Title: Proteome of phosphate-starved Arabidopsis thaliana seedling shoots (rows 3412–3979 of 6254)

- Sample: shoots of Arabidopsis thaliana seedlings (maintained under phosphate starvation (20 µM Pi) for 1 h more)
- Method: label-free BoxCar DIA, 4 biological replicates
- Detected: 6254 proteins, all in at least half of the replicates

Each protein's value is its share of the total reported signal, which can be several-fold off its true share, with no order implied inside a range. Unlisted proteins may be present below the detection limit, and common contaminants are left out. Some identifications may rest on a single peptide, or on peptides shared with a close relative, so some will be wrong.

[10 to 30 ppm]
gene name	description
4CL2	4-coumarate--CoA ligase 2
AAE18	Probable acyl-activating enzyme 18, peroxisomal
AAE5	Probable acyl-activating enzyme 5, peroxisomal
AAO2	Indole-3-acetaldehyde oxidase
ABC1	Protein ABC transporter 1, mitochondrial
ABC1K7	Protein ACTIVITY OF BC1 COMPLEX KINASE 7, chloroplastic
ABCB11	ABC transporter B family member 11
ABCC14	ABC transporter C family member 14
ACS12	Probable aminotransferase ACS12
ADT2	Arogenate dehydratase/prephenate dehydratase 2, chloroplastic
AGM1	Arabinogalactan O-methyltransferase 1
AHK3	Histidine kinase 3
AHP3	Histidine-containing phosphotransfer protein 3
AIG2LC	AIG2-like protein C
AIR9	187-kDa microtubule-associated protein AIR9
ALA2	Phospholipid-transporting ATPase 2
ALB3	Inner membrane protein ALBINO3, chloroplastic
ALB3L3	ALBINO3-like protein 3, mitochondrial
ALY1	THO complex subunit 4A
AMC4	Metacaspase-4
AN	C-terminal binding protein AN
ANTR1	Sodium-dependent phosphate transport protein 1, chloroplastic
AP3BA	AP3-complex subunit beta-A
APUM5	Pumilio homolog 5
APXT	L-ascorbate peroxidase T, chloroplastic
ARAD1	Probable arabinosyltransferase ARAD1
ARC6	Protein ACCUMULATION AND REPLICATION OF CHLOROPLASTS 6, chloroplastic
ARP2	Large ribosomal subunit protein uL3y
ASB1	Anthranilate synthase beta subunit 1, chloroplastic
ASN3	Asparagine synthetase [glutamine-hydrolyzing] 3
At1g02470	Polyketide cyclase/dehydrase and lipid transport superfamily protein
AT1G04130.1	
At1g04190	TPR3
At1g04680	Probable pectate lyase 1
At1g07990	Uncharacterized protein At1g07990
AT1G09850.1	
At1g10510	Emb2004
At1g14170	F7A19.25 protein
At1g16210	Coiled-coil domain-containing protein
At1g16350	Inosine-5'-monophosphate dehydrogenase 2
At1g16560	Post-GPI attachment to proteins factor 3
At1g18980	Germin-like protein subfamily T member 2
AT1G19140.1	
At1g19530	DNA polymerase epsilon catalytic subunit A
At1g19710	(thale cress) hypothetical protein
At1g21080	At1g21080/T22I11_9
At1g22660	Polynucleotide adenylyltransferase family protein
AT1G24800.1	
At1g27190	Probable inactive receptor kinase At1g27190
At1g30440	BTB/POZ domain-containing protein At1g30440
At1g30760	Monolignol oxidoreductase AtBBE-like 13
At1g33700	Non-lysosomal glucosylceramidase
At1g35340	ATP-dependent protease La (LON) domain protein
At1g42960	Inner membrane localized protein
At1g43860	At1g43860
At1g43910	AAA-ATPase At1g43910
At1g48090	Calcium-dependent lipid-binding family protein
At1g48610	Putative DNA-binding protein At1g48610
At1g51060/At4g27230/RAT5	Probable histone H2A.1
At1g52730	Serine-threonine kinase receptor-associated protein
At1g53430	Probable LRR receptor-like serine/threonine-protein kinase At1g53430
At1g53710	Calcineurin-like metallo-phosphoesterase superfamily protein
At1g53760	(thale cress) hypothetical protein
AT1G54090.1	
At1g55890	Small ribosomal subunit protein mS78 (rPPR3a)
At1g59710	Actin cross-linking protein (DUF569)
At1g60990	Putative transferase At1g60990, chloroplastic
At1g62600	Flavin-containing monooxygenase FMO GS-OX-like 4
At1g64880	S5 DRBM domain-containing protein
At1g71240	Chromosome-partitioning protein, putative (DUF639)
At1g71790	F-actin-capping protein subunit beta
At1g71810	Uncharacterized aarF domain-containing protein kinase At1g71810, chloroplastic
At1g71850	F14O23.23 protein
At1g72340	Translation initiation factor eIF2B subunit alpha
At1g73230	Nascent polypeptide-associated complex subunit beta
At1g73620	Pathogenesis-related thaumatin superfamily protein
At1g73940	(thale cress) hypothetical protein
At1g74320	Probable choline kinase 2
At1g76060	Uncharacterized protein At1g76060
At1g79720	(thale cress) hypothetical protein
At1g80480	CobW C-terminal domain-containing protein
At1g80930	At1g80930/F23A5_23
AT2G04039.1	
At2g05260	(thale cress) hypothetical protein
At2g15220	Plant basic secretory protein (BSP) family protein
At2g23090	Uncharacterized protein At2g23090
At2g23120	Expressed protein
AT2G23630.1	
At2g23820	5'-deoxynucleotidase
At2g25355	Ribosomal RNA-processing protein 40
At2g25520	Probable sugar phosphate/phosphate translocator At2g25520
At2g25800	(thale cress) hypothetical protein
At2g25830	Probable transcriptional regulatory protein At2g25830
At2g26340	Expressed protein
AT2G26740.1	
At2g28790	Pathogenesis-related thaumatin superfamily protein
At2g30710	Expressed protein
At2g30840	Fe2OG dioxygenase domain-containing protein
At2g30880	Uncharacterized protein At2g30880
At2g33210	Chaperonin CPN60-like 1, mitochondrial
At2g33590	CRL1
At2g33845	Expressed protein
At2g36290	Alpha/beta-Hydrolases superfamily protein
At2g36360	AT2G36360 protein
At2g38610	KH domain-containing protein At2g38610
At2g39805	Protein YIP
At2g40290	Eukaryotic translation initiation factor 2 subunit alpha homolog
At2g44540/At2g44550/At2g44570	Endoglucanase 12
At2g44920	Thylakoid lumenal 15 kDa protein 1, chloroplastic
At2g45060	Alanine-tRNA ligase
AT2G45510.1	
At2g47060	Probable receptor-like protein kinase At2g47060
At3g01790	At1g01640
At3g02320	tRNA (guanine(26)-N(2))-dimethyltransferase 2
AT3G06670.1	
At3g06770	Pectin lyase-like superfamily protein
At3g07640	(thale cress) hypothetical protein
At3g08890	DUF538 family protein
At3g08960	ARM repeat superfamily protein
At3g09540	Pectate lyase
AT3G11070.1	
At3g12010	C18orf8
At3g15410	Leucine-rich repeat (LRR) family protein
At3g17340	ARM repeat superfamily protein
At3g17420	Probable receptor-like protein kinase At3g17420
At3g17520	Late embryogenesis abundant protein (LEA) family protein
At3g18270	Dipeptide epimerase
At3g19010	Fe2OG dioxygenase domain-containing protein
At3g19240	Dem protein
At3g20080	CYP705A15
At3g20800	Cell differentiation protein RCD1 homolog
At3g24180	Non-lysosomal glucosylceramidase
At3g26560	Probable pre-mRNA-splicing factor ATP-dependent RNA helicase DEAH5
At3g32930	6,7-dimethyl-8-ribityllumazine synthase
At3g45190	SIT4 phosphatase-associated family protein
At3g47630	Phosphatidate cytidylyltransferase, mitochondrial
At3g48380	Probable Ufm1-specific protease
At3g50270	HXXXD-type acyl-transferase family protein
At3g51270	Serine/threonine-protein kinase RIO2
At3g53970	Probable proteasome inhibitor
At3g53980	(thale cress) hypothetical protein
At3g58660	(thale cress) hypothetical protein
At3g59840	Allyl alcohol dehydrogenase-like protein
At3g62310	Probable pre-mRNA-splicing factor ATP-dependent RNA helicase DEAH2
At4g00670	At4g00670
At4g01210	Uncharacterized protein AT4g01210
At4g02360	T14P8.17
At4g05400	At4g05400
At4g06744	Uncharacterized protein At4g06744
At4g10430	TMPIT-like protein
At4g10480	Nascent polypeptide-associated complex subunit alpha-like protein 4
At4g11800	Uncharacterized protein AT4g11800
At4g12770/AUXI1	Auxilin-related protein 2
At4g13860	RNA-binding (RRM/RBD/RNP motifs) family protein
At4g15545	Uncharacterized protein At4g15545
At4g15640	Adenylyl cyclase
AT4G17140.1	
At4g18930	Cyclic phosphodiesterase
At4g21110	AT4g21110/F7J7_50
AT4G22720.1	
At4g24130	(thale cress) hypothetical protein
At4g26650	HnRNP-like protein
At4g29270	Acid phosphatase
At4g30490	AFG1-like ATPase family protein
At4g31810	Small ribosomal subunit protein mS47
At4g31930	Mitochondrial glycoprotein family protein
At4g33540	Metallo-beta-lactamase family protein
At4g34950	Uncharacterized protein
At5g02280	Trafficking protein particle complex subunit
At5g04420	Acyl-CoA-binding domain-containing protein
At5g05200	Uncharacterized aarF domain-containing protein kinase At5g05200, chloroplastic
AT5G05480.1	
At5g05570	V-SNARE coiled-coil homology domain-containing protein
At5g06120	ARM repeat superfamily protein
At5g06350	TEX10-like TPR repeats domain-containing protein
AT5G08580.1	
At5g11680	Classical AGP protein
At5g11810	Uncharacterized protein
At5g14170	SWI/SNF complex component SNF12 homolog
At5g14680	Adenine nucleotide alpha hydrolases-like superfamily protein
At5g14720	Uncharacterized protein At5g14720
At5g15980	Small ribosomal subunit protein mS81 (rPPR8)
AT5G16280.1	
At5g17000	2-alkenal reductase [NAD(P)(+)]
At5g17760	AAA-ATPase At5g17760
At5g18460	Neprosin PEP catalytic domain-containing protein
At5g18490	At5g18490
At5g19050	Uncharacterized protein
At5g19150	ATP-dependent (S)-NAD(P)H-hydrate dehydratase
At5g19230	Uncharacterized GPI-anchored protein At5g19230
At5g19860	Uncharacterized protein
At5g20060	Alpha/beta-Hydrolases superfamily protein
At5g23575	Uncharacterized protein At5g23575
At5g24010	Probable receptor-like protein kinase At5g24010
At5g24165	(thale cress) hypothetical protein
At5g24490	30S ribosomal protein
At5g27430	Signal peptidase complex subunit 3B
At5g27970	ARM repeat superfamily protein
At5g35180	ENHANCED DISEASE RESISTANCE protein (DUF1336)
AT5G35430.1	
At5g35560	UDENN domain-containing protein
At5g36290	GDT1-like protein 3
At5g38100	Probable S-adenosylmethionine-dependent methyltransferase At5g38100
At5g39080	Uncharacterized protein
At5g40420	Oleosin 21.2 kDa
AT5G40490.1	
AT5G40660.1	
AT5G42090.1	
At5g42220	AT5g42220/K5J14_2
At5g42504	Uncharacterized protein
AT5G43310.1	
At5g45490	Probable disease resistance protein At5g45490
At5g47840	Adenylate kinase 2, chloroplastic
At5g48790	LOW PSII ACCUMULATION protein (DUF1995)
At5g50700	11-beta-hydroxysteroid dehydrogenase-like
At5g53070	Large ribosomal subunit protein bL9c
At5g53650	Transmembrane protein
At5g56140	KH domain-containing protein At5g56140
At5g56590	Glucan endo-1,3-beta-glucosidase 13
At5g56730	Zinc protease PQQL-like
At5g57330	glucose-6-phosphate 1-epimerase
At5g61260	Calmodulin-binding domain-containing protein
At5g62340	(thale cress) hypothetical protein
AT5G62720.1	
At5g64460	Phosphoglycerate mutase-like protein 1
At5g64816	Uncharacterized protein At5g64816
At5g65490	Protein ecdysoneless homolog
AT5G66200.1	
At5g66550	Maf-like protein
At5g66720	Probable protein phosphatase 2C 80
ATX3	Histone-lysine N-methyltransferase ATX3
AZI1	pEARLI1-like lipid transfer protein 1
B''ALPHA	Serine/threonine protein phosphatase 2A regulatory subunit B''alpha
B''EPSILON	Probable serine/threonine protein phosphatase 2A regulatory subunit B''epsilon
BAK1	BRASSINOSTEROID INSENSITIVE 1-associated receptor kinase 1
BCB	Blue copper protein
BCHB	BEACH domain-containing protein B
BG3	Probable glucan endo-1,3-beta-glucosidase BG3
BGAL5	Beta-galactosidase 5
BGAL9	Beta-galactosidase 9
BGLU46	Beta-glucosidase 46
BHLH129	Transcription factor bHLH129
BIR2	Inactive LRR receptor-like serine/threonine-protein kinase BIR2
BSK1	Serine/threonine-protein kinase BSK1
CALS2	Callose synthase 2
CAMTA5	Calmodulin-binding transcription activator 5
CARK1	Receptor-like cytoplasmic kinase 1
CAT1	Catalase-1
CBR2	NADH-cytochrome b5 reductase-like protein
CBSCBSPB3	CBS domain-containing protein CBSCBSPB3
CCR1	Cinnamoyl-CoA reductase 1
CCT6B	T-complex protein 1 subunit zeta 2
CDKA-1	Cyclin-dependent kinase A-1
CDKD-2	Cyclin-dependent kinase D-2
CDS1	Phosphatidate cytidylyltransferase 1
CESA1	Cellulose synthase A catalytic subunit 1 [UDP-forming]
CHR10	Probable helicase CHR10
CHS	Chalcone synthase
CHY1	3-hydroxyisobutyryl-CoA hydrolase 1
CIPK26	CBL-interacting serine/threonine-protein kinase 26
CKB4/CKB3	Putative casein kinase II subunit beta-4
CLO	110 kDa U5 small nuclear ribonucleoprotein component CLO
CLT3	Protein CLT3, chloroplastic
COAD	Phosphopantetheine adenylyltransferase
COG1	Conserved oligomeric Golgi complex subunit 1
COG4	Conserved oligomeric Golgi complex subunit 4
COG6	Conserved oligomeric Golgi complex subunit 6
COI1	Coronatine-insensitive protein 1
COPT5	Copper transporter 5
COX5B-1	Cytochrome c oxidase subunit 5b-1, mitochondrial
CP12-1	Calvin cycle protein CP12-1, chloroplastic
CP2	2-oxoglutarate and iron-dependent oxygenase domain-containing protein CP2
CPK21	Calcium-dependent protein kinase 21
CPK29	Calcium-dependent protein kinase 29
CPK32	Calcium-dependent protein kinase 32
CPRD49	GDSL esterase/lipase CPRD49
CRK17	Cysteine-rich receptor-like protein kinase 17
CRK2	Cysteine-rich receptor-like protein kinase 2
CRT2	Calreticulin-2
CSLG3	Cellulose synthase-like protein G3
CSN4	COP9 signalosome complex subunit 4
CuAOalpha2	Amine oxidase [copper-containing] alpha 2, peroxisomal
CuAOgamma2	Amine oxidase [copper-containing] gamma 2
CYCD1-1	Cyclin-D1-1
CYP59	Peptidyl-prolyl cis-trans isomerase CYP59
CYP705A5	Cytochrome P450 705A5
CYP71B2	Cytochrome P450 71B2
CYP71B20	Cytochrome P450 71B20
CYP71B26	Cytochrome P450 71B26
CYP71B29	Cytochrome P450 71B29
CYP76C1	Cytochrome P450 76C1
CYP76C4/CYP76C2	Cytochrome P450 76C4
CYSD2	Bifunctional L-3-cyanoalanine synthase/cysteine synthase D2
DELTA-OAT	Ornithine aminotransferase, mitochondrial
DIR5	Dirigent protein 5
DPL1	Sphingosine-1-phosphate lyase
E1-BETA-2	Pyruvate dehydrogenase E1 component subunit beta-3, chloroplastic
ELD1	Glycosyltransferase-like KOBITO 1
ERD14	Dehydrin ERD14
ERD2B	ER lumen protein-retaining receptor B
ERDJ2B	DnaJ protein ERDJ2B
ETFQO	Electron transfer flavoprotein-ubiquinone oxidoreductase, mitochondrial
EULS3	Ricin B-like lectin EULS3
EXL5	Protein EXORDIUM-like 5
EXPA1	Expansin-A1
EXPA11	Expansin-A11
EXPA9	Expansin-A9
FAB2	Stearoyl-[acyl-carrier-protein] 9-desaturase 7, chloroplastic
FAX3	Protein FATTY ACID EXPORT 3, chloroplastic
FAX7	Protein FATTY ACID EXPORT 7
FBA5	Fructose-bisphosphate aldolase 5, cytosolic
FC1	Ferrochelatase-1, chloroplastic/mitochondrial
FHY3	Protein FAR-RED ELONGATED HYPOCOTYL 3
FIP37	FKBP12-interacting protein of 37 kDa
FKBP20-2	Peptidyl-prolyl cis-trans isomerase FKBP20-2, chloroplastic
FKFBP	6-phosphofructo-2-kinase/fructose-2,6-bisphosphatase
FLA2	Fasciclin-like arabinogalactan protein 2
FLA6	Fasciclin-like arabinogalactan protein 6
FOLB1	Dihydroneopterin aldolase 1
FOLD1	Bifunctional protein FolD 1, mitochondrial
FTA	Protein farnesyltransferase/geranylgeranyltransferase type-1 subunit alpha
FTSH3	ATP-dependent zinc metalloprotease FTSH 3, mitochondrial
FTSZ2-2	Cell division protein FtsZ homolog 2-2, chloroplastic
FUT4	Probable fucosyltransferase 4
FYPP1	Phytochrome-associated serine/threonine-protein phosphatase 1
GAE6	UDP-glucuronate 4-epimerase 6
GAUT11	Hexosyltransferase GAUT11
GB210	Nuclear pore complex protein GP210
GCP3	Gamma-tubulin complex component 3
GCS1	Mannosyl-oligosaccharide glucosidase GCS1
GDPD2	Glycerophosphodiester phosphodiesterase GDPD2
GDPDL1	Glycerophosphodiester phosphodiesterase GDPDL1
GET3B	ATPase GET3B
GFT1	GDP-fucose transporter 1
GGB	Geranylgeranyl transferase type-1 subunit beta
GGCT2;3	Gamma-glutamylcyclotransferase 2-3
GGH1	Gamma-glutamyl hydrolase 1
GGP3	Gamma-glutamyl peptidase 3
GLO5	Glycolate oxidase 3
GLX2-1	Hydroxyacylglutathione hydrolase 1, mitochondrial
GPAT4	Glycerol-3-phosphate 2-O-acyltransferase 4
GPT1	Glucose-6-phosphate/phosphate translocator 1, chloroplastic
GPX3	Probable glutathione peroxidase 3, mitochondrial
GSTL3	Glutathione S-transferase L3
GSTU18	Glutathione S-transferase U18
GSTU8	Glutathione S-transferase U8
HAG3	Elongator complex protein 3
HCF101	Fe-S cluster assembly factor HCF101, chloroplastic
HCF164	Thioredoxin-like protein HCF164, chloroplastic
HDA19	Histone deacetylase 19
HHP4/HHP5	Heptahelical transmembrane protein 4
HMGB5	High mobility group B protein 5
HMT3	Homocysteine S-methyltransferase 3
HOL3	Probable thiol methyltransferase 2
ICP55	Intermediate cleaving peptidase 55, mitochondrial
IMPA2	Importin subunit alpha-2
INVD	Probable alkaline/neutral invertase D
IREH1	Probable serine/threonine protein kinase IREH1
ISA1	Isoamylase 1, chloroplastic
JAL4	Jacalin-related lectin 4
KAPP	Protein phosphatase 2C 70
KEA3	K(+) efflux antiporter 3, chloroplastic
KIN14A	Kinesin-like protein KIN-14A
KIN14E	Kinesin-like protein KIN-14E
KLCR1	Protein KINESIN LIGHT CHAIN-RELATED 1
LAP3	Leucine aminopeptidase 3, chloroplastic
LDOX	Leucoanthocyanidin dioxygenase
LRX4	Leucine-rich repeat extensin-like protein 4
LSH9	Protein LIGHT-DEPENDENT SHORT HYPOCOTYLS 9
LSM3B	Sm-like protein LSM3B
LYK4	LysM domain receptor-like kinase 4
MBP1	Myrosinase-binding protein 1
MCCB	Methylcrotonoyl-CoA carboxylase beta chain, mitochondrial
MED12	Mediator of RNA polymerase II transcription subunit 12
MFL1	Protein MITOFERRINLIKE 1, chloroplastic
MIP3	Sec1 family domain-containing protein MIP3
MOS14	Transportin MOS14
MPC3	Mitochondrial pyruvate carrier 3
MPK6	Mitogen-activated protein kinase 6
MSBP1	Membrane steroid-binding protein 1
MSI1	Histone-binding protein MSI1
MSL2	Mechanosensitive ion channel protein 2, chloroplastic
MSL9	Mechanosensitive ion channel protein 9
MTX1	Mitochondrial outer membrane import complex protein METAXIN
NAA10	N-terminal acetyltransferase A complex catalytic subunit NAA10
NAC052	NAC domain containing protein 52
ndhF	NAD(P)H-quinone oxidoreductase subunit 5, chloroplastic
ndhI	NAD(P)H-quinone oxidoreductase subunit I, chloroplastic
NFS2	Cysteine desulfurase 1, chloroplastic
NPSN13	Novel plant SNARE 13
NQR	NADPH:quinone oxidoreductase
NRP1	NAP1-related protein 1
NRP2	NAP1-related protein 2
NTF2A	Nuclear transport factor 2A
NUDT19	Nudix hydrolase 19, chloroplastic
NUDT20	Nudix hydrolase 20, chloroplastic
NUDT6	Nudix hydrolase 6
OEP37	Outer envelope pore protein 37, chloroplastic
OFUT14	O-fucosyltransferase 14
OVA6	Proline--tRNA ligase, chloroplastic/mitochondrial
P4H7	Probable prolyl 4-hydroxylase 7
PAE2	Proteasome subunit alpha type-5-B
PAP24	Probable inactive purple acid phosphatase 24
PAP25	Purple acid phosphatase 25
PAP29	Probable inactive purple acid phosphatase 29
PAPP5	Serine/threonine-protein phosphatase 5
PARG2	Probable poly(ADP-ribose) glycohydrolase 2
PATL6	Patellin-6
PATROL1	Protein unc-13 homolog
PCR2	Protein PLANT CADMIUM RESISTANCE 2
PDIL5-2	Protein disulfide-isomerase 5-2
PDLP3	Plasmodesmata-located protein 3
PER17	Peroxidase 17
PER35	Peroxidase 35
PER47	Peroxidase 47
PER49	Peroxidase 49
PEX11D	Peroxisomal membrane protein 11D
PEX14	Peroxisomal membrane protein PEX14
PFK4	ATP-dependent 6-phosphofructokinase 4, chloroplastic
PGL4	Probable 6-phosphogluconolactonase 4
PGM	Phosphoglycerate mutase-like protein
PGM48	Plastoglobule-localized metallopeptidase 48, chloroplastic
PHF1	SEC12-like protein 1
PHOS34	Universal stress protein PHOS34
PHT1-7	Probable inorganic phosphate transporter 1-7
PHYB	Phytochrome B
PIFI	Protein POST-ILLUMINATION CHLOROPHYLL FLUORESCENCE INCREASE, chloroplastic
PILS6	Protein PIN-LIKES 6
PIN1	Peptidyl-prolyl cis-trans isomerase Pin1
PIP1-2	Aquaporin PIP1-2
PKP3	Plastidial pyruvate kinase 3, chloroplastic
PLDGAMMA1	Phospholipase D gamma 1
PLM	Protein PHLOEM UNLOADING MODULATOR
PLP4	Patatin-like protein 4
PLR1	Pyridoxal reductase, chloroplastic
PME1	Pectinesterase 1
PME12	Probable pectinesterase/pectinesterase inhibitor 12
PMEI9	Pectinesterase inhibitor 9
PNM1	Small ribosomal subunit protein mL104 (rPPR9)
PNSL4	Photosynthetic NDH subunit of lumenal location 4, chloroplastic
PPC4-2	Probable protein phosphatase 2C 21
PRA1B1	PRA1 family protein B1
PRP3	Proline-rich protein 3
PRS2	Ribose-phosphate pyrophosphokinase 2, chloroplastic
PSA2	Protein PHOTOSYSTEM I ASSEMBLY 2, chloroplastic
PSD	Exportin-T
PTAC6	PLASTID TRANSCRIPTIONALLY ACTIVE protein 6, chloroplastic
PTST	Protein PTST, chloroplastic
PUX10	Plant UBX domain-containing protein 10
PUX8	Plant UBX domain-containing protein 8
PVA21	Vesicle-associated protein 2-1
PYL2	Abscisic acid receptor PYL2
PYRR	Riboflavin biosynthesis protein PYRR, chloroplastic
RAD52-1	DNA repair RAD52-like protein 1, mitochondrial
RAE1	Protein RAE1
RBG6	Small ribosomal subunit protein mS86
RBP45A	Polyadenylate-binding protein RBP45A
RBP47B'	Polyadenylate-binding protein RBP47B'
RCE1	NEDD8-conjugating enzyme Ubc12
RER1	Protein RETICULATA-RELATED 1, chloroplastic
RFC1	Replication factor C subunit 1
RFNR2	Ferredoxin--NADP reductase, root isozyme 2, chloroplastic
RFS2	Probable galactinol--sucrose galactosyltransferase 2
RH14	DEAD-box ATP-dependent RNA helicase 14
RH20	DEAD-box ATP-dependent RNA helicase 20
RH26	DEAD-box ATP-dependent RNA helicase 26
RH37	DEAD-box ATP-dependent RNA helicase 37
RNS2	Ribonuclease 2
RNS3	Ribonuclease 3
RP1	Pyruvate, phosphate dikinase regulatory protein 1, chloroplastic
RPA2A	Replication protein A 32 kDa subunit A
RPA2B	Replication protein A 32 kDa subunit B
RPL13	Large ribosomal subunit protein uL13c
RPL18C	Large ribosomal subunit protein eL18x
RPL19B	Large ribosomal subunit protein eL19z
RPL2-N	Large ribosomal subunit protein uL2mz, N-terminal part
rpl22	Large ribosomal subunit protein uL22c
RPL26B	Large ribosomal subunit protein uL24y
RPL28A	Large ribosomal subunit protein eL28z
RPL30B	Large ribosomal subunit protein eL30y
RPL34B	Large ribosomal subunit protein eL34y
RPN11	26S proteasome non-ATPase regulatory subunit 14 homolog
RPN8A	26S proteasome non-ATPase regulatory subunit 7 homolog A
rpoC2	DNA-directed RNA polymerase subunit beta''
RPS13	Small ribosomal subunit protein uS13m
RPS16-2	Small ribosomal subunit protein bS16m/bS16c
RPS17	Small ribosomal subunit protein uS17c
RPS17B	Small ribosomal subunit protein eS17y
RPS19A	Small ribosomal subunit protein eS19z
RPS20A	Small ribosomal subunit protein uS10z/uS10x
RPS7	Small ribosomal subunit protein uS7m
S-ACP-DES4	Stearoyl-[acyl-carrier-protein] 9-desaturase 4, chloroplastic
SAD2	Importin beta-like SAD2
SAE2	SUMO-activating enzyme subunit 2
SAG101	Senescence-associated carboxylesterase 101
SBT2.6	Subtilisin-like protease SBT2.6
SCC3	Sister-chromatid cohesion protein 3
SCPL20	Serine carboxypeptidase-like 20
SDP6	Glycerol-3-phosphate dehydrogenase SDP6, mitochondrial
SEC23D	Protein transport protein SEC23 D
SEC5A	Exocyst complex component SEC5A
SEC8	Exocyst complex component SEC8
SECA1	Protein translocase subunit SECA1, chloroplastic
SECA2	Protein translocase subunit SECA2, chloroplastic
SEH1	Protein SEH1
SEOA	Protein SIEVE ELEMENT OCCLUSION A
SGR6	Protein SHOOT GRAVITROPISM 6
SGT1B	Protein SGT1 homolog B
SH3P1	SH3 domain-containing protein 1
SH3P2	SH3 domain-containing protein 2
SLY1	SEC1 family transport protein SLY1
SMD3A	Small nuclear ribonucleoprotein SmD3a
SOQ1	Protein SUPPRESSOR OF QUENCHING 1, chloroplastic
SOT8	Cytosolic sulfotransferase 8
SPD1	Protein SEEDLING PLASTID DEVELOPMENT 1
SPDSYN2	Spermidine synthase 2
SPPL3	Signal peptide peptidase-like 3
SQE6	Squalene epoxidase 6
SR34A	Serine/arginine-rich splicing factor SR34A
SRK2I	Serine/threonine-protein kinase SRK2I
SSL6	Protein STRICTOSIDINE SYNTHASE-LIKE 6
STA1	Protein STABILIZED1
STKL1	Transcription factor STKL1
STR15	Rhodanese-like domain-containing protein 15, chloroplastic
SVR3	Putative elongation factor TypA-like SVR3, chloroplastic
SYP21	Syntaxin-21
SYP22	Syntaxin-22
TAT3	Probable aminotransferase TAT3
TDX	TPR repeat-containing thioredoxin TDX
TET3	Tetraspanin-3
TFCE	Tubulin-folding cofactor E
TGA5	Transcription factor TGA5
TIC40	Protein TIC 40, chloroplastic
TIF4A-3	Eukaryotic initiation factor 4A-3
TIM13	Mitochondrial import inner membrane translocase subunit TIM13
TOL3	TOM1-like protein 3
TOM2A	Tobamovirus multiplication protein 2A
TRM9	tRNA (carboxymethyluridine(34)-5-O)-methyltransferase
TRS120	Trafficking protein particle complex II-specific subunit 120 homolog
TTL	Uric acid degradation bifunctional protein TTL
TTM1	Inorganic pyrophosphatase TTM1
TUBB6	Tubulin beta-6 chain
UBA2	Ubiquitin-activating enzyme E1 2
UBA2C	UBP1-associated protein 2C
UBC13	Ubiquitin-conjugating enzyme E2 13
UBP14	Ubiquitin carboxyl-terminal hydrolase 14
UGE1	Bifunctional UDP-glucose 4-epimerase and UDP-xylose 4-epimerase 1
UGE2	UDP-glucose 4-epimerase 2
UGE4	UDP-glucose 4-epimerase 4
UGT74D1	UDP-glycosyltransferase 74D1
UGT74F2	UDP-glycosyltransferase 74F2
UGT76E12	Flavonol 3-O-glucosyltransferase UGT76E12
UGT80A2	Sterol 3-beta-glucosyltransferase UGT80A2
UGT86A1	UDP-glycosyltransferase 86A1
URH2	Probable uridine nucleosidase 2
UXS3	UDP-glucuronic acid decarboxylase 3
VAMP727	Vesicle-associated membrane protein 727
VDAC4	Mitochondrial outer membrane protein porin 4
VHA-a1	V-type proton ATPase subunit a1
VIP3	WD repeat-containing protein VIP3
VPS32.1	Vacuolar protein sorting-associated protein 32 homolog 1
VPS33	Vacuolar protein-sorting-associated protein 33 homolog
VPS36	Vacuolar protein sorting-associated protein 36
VSR1	Vacuolar-sorting receptor 1
XI-H	Myosin-14
XPO1B	Protein EXPORTIN 1B
ZEP	Zeaxanthin epoxidase, chloroplastic
ZFN1	Zinc finger CCCH domain-containing protein 33